CREB knockdown versus control shRNA in human neuroblastoma cells: whole-cell proteome

CREB is a transcription factor that is activated by phosphorylation and drives expression of genes for growth and neuronal function. Here it was knocked down with shRNA in human neuroblastoma cells and compared with cells carrying a control shRNA. The study proposes that the kinase CAMKV phosphorylates CREB to promote neuroblastoma proliferation.

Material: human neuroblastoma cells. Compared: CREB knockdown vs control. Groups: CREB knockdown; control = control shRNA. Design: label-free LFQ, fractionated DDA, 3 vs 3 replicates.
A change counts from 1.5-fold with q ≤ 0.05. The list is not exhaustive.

Of 1367 proteins tested, 33 were higher and 40 lower in “CREB knockdown” than in “control”.

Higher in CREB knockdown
{"Gene": "PALM", "Accession": "O75781", "Fold": "3.2×"}
{"Gene": "FXR2", "Accession": "P51116", "Fold": "3.2×"}
{"Gene": "RBM15", "Accession": "Q96T37", "Fold": "3.2×"}
{"Gene": "HNRNPA0", "Accession": "Q13151", "Fold": "3.1×"}
{"Gene": "CTDSPL2", "Accession": "Q05D32", "Fold": "2.9×"}
{"Gene": "HSPB1", "Accession": "P04792", "Fold": "2.9×"}
{"Gene": "RPL35A", "Accession": "P18077", "Fold": "2.8×"}
{"Gene": "SMU1", "Accession": "Q2TAY7", "Fold": "2.8×"}
{"Gene": "BASP1", "Accession": "P80723", "Fold": "2.8×"}
{"Gene": "SF3B4", "Accession": "Q15427", "Fold": "2.7×"}
{"Gene": "CDKN2AIP", "Accession": "Q9NXV6", "Fold": "2.5×"}
{"Gene": "PPP1R12A", "Accession": "O14974", "Fold": "2.3×"}
{"Gene": "RNPEP", "Accession": "Q9H4A4", "Fold": "2.3×"}
{"Gene": "CMPK1", "Accession": "P30085", "Fold": "2.2×"}
{"Gene": "PDXP", "Accession": "Q96GD0", "Fold": "2.2×"}
{"Gene": "ZC3H14", "Accession": "Q6PJT7", "Fold": "2.2×"}
{"Gene": "RPS19", "Accession": "P39019", "Fold": "2.1×"}
{"Gene": "U2AF2", "Accession": "P26368", "Fold": "2.1×"}
{"Gene": "ADRM1", "Accession": "Q16186", "Fold": "2.1×"}
{"Gene": "SART1", "Accession": "O43290", "Fold": "2.1×"}
{"Gene": "DDX10", "Accession": "Q13206", "Fold": "2.1×"}
{"Gene": "LNPK", "Accession": "Q9C0E8", "Fold": "2.1×"}
{"Gene": "OGFR", "Accession": "Q9NZT2", "Fold": "2×"}
{"Gene": "CLIC1", "Accession": "O00299", "Fold": "2×"}
{"Gene": "NXF1", "Accession": "Q9UBU9", "Fold": "2×"}
{"Gene": "EIF4B", "Accession": "P23588", "Fold": "1.9×"}
{"Gene": "CHAMP1", "Accession": "Q96JM3", "Fold": "1.9×"}
{"Gene": "METTL3", "Accession": "Q86U44", "Fold": "1.9×"}
{"Gene": "TRMT1L", "Accession": "Q7Z2T5", "Fold": "1.9×"}
{"Gene": "PCNA", "Accession": "P12004", "Fold": "1.8×"}
{"Gene": "SMAP", "Accession": "O00193", "Fold": "1.7×"}
{"Gene": "HSP90AA4P", "Accession": "Q58FG1", "Fold": "1.7×"}
{"Gene": "HSPA4", "Accession": "P34932", "Fold": "1.6×"}

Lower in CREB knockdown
{"Gene": "ACTR1A", "Accession": "P61163", "Fold": "5.7×"}
{"Gene": "HMGB3", "Accession": "O15347", "Fold": "3.5×"}
{"Gene": "NDUFS2", "Accession": "O75306", "Fold": "3.1×"}
{"Gene": "RPL7", "Accession": "P18124", "Fold": "3×"}
{"Gene": "RPS3", "Accession": "P23396", "Fold": "2.9×"}
{"Gene": "RPL19", "Accession": "P84098", "Fold": "2.8×"}
{"Gene": "SDC1", "Accession": "P18827", "Fold": "2.8×"}
{"Gene": "RPL17", "Accession": "P18621", "Fold": "2.7×"}
{"Gene": "RPL36", "Accession": "Q9Y3U8", "Fold": "2.7×"}
{"Gene": "EIF5A/EIF5A2/EIF5AL1", "Accession": "P63241", "Fold": "2.4×"}
{"Gene": "RPL10A", "Accession": "P62906", "Fold": "2.3×"}
{"Gene": "GDAP1L1", "Accession": "Q96MZ0", "Fold": "2.3×"}
{"Gene": "ACLY", "Accession": "P53396", "Fold": "2.3×"}
{"Gene": "MDN1", "Accession": "Q9NU22", "Fold": "2.3×"}
{"Gene": "ANP32B", "Accession": "Q92688", "Fold": "2.3×"}
{"Gene": "PAPSS1", "Accession": "O43252", "Fold": "2.2×"}
{"Gene": "RPS25", "Accession": "P62851", "Fold": "2.2×"}
{"Gene": "SET", "Accession": "Q01105", "Fold": "2.2×"}
{"Gene": "NME1", "Accession": "P15531", "Fold": "2.2×"}
{"Gene": "XRCC5", "Accession": "P13010", "Fold": "2.1×"}
{"Gene": "PGAM1/PGAM2", "Accession": "P18669", "Fold": "2.1×"}
{"Gene": "PSME3", "Accession": "P61289", "Fold": "2.1×"}
{"Gene": "ASS1", "Accession": "P00966", "Fold": "2.1×"}
{"Gene": "MRPL12", "Accession": "P52815", "Fold": "2.1×"}
{"Gene": "CDK4", "Accession": "P11802", "Fold": "2.1×"}
{"Gene": "FUS", "Accession": "P35637", "Fold": "2.1×"}
{"Gene": "NSA2", "Accession": "O95478", "Fold": "2.1×"}
{"Gene": "DYNC1H1", "Accession": "Q14204", "Fold": "2×"}
{"Gene": "FASN", "Accession": "P49327", "Fold": "2×"}
{"Gene": "TSFM", "Accession": "P43897", "Fold": "1.9×"}
{"Gene": "NUP93", "Accession": "Q8N1F7", "Fold": "1.9×"}
{"Gene": "PSAT1", "Accession": "Q9Y617", "Fold": "1.8×"}
{"Gene": "TUBA1B/TUBA1A/TUBA1C/…", "Accession": "P68363", "Fold": "1.8×"}
{"Gene": "CCT2", "Accession": "P78371", "Fold": "1.8×"}
{"Gene": "EEF1A1/EEF1A1P5", "Accession": "P68104", "Fold": "1.7×"}
{"Gene": "RPL18", "Accession": "Q07020", "Fold": "1.7×"}
{"Gene": "PRDX1", "Accession": "Q06830", "Fold": "1.7×"}
{"Gene": "PTBP1", "Accession": "P26599", "Fold": "1.6×"}
{"Gene": "NUP107", "Accession": "P57740", "Fold": "1.6×"}
{"Gene": "EIF4A1", "Accession": "P60842", "Fold": "1.6×"}

Several ribosomal proteins (RPL7, RPS3, RPL19, RPL17, RPL36, RPL10A, RPS25) are lower after CREB knockdown, as are the lipogenic enzymes ACLY and FASN and the cell-cycle kinase CDK4, consistent with reduced growth. Splicing factors such as SF3B4, U2AF2, SART1 and SMU1 are higher. Not all ribosomal proteins move the same way, since RPL35A and RPS19 are higher.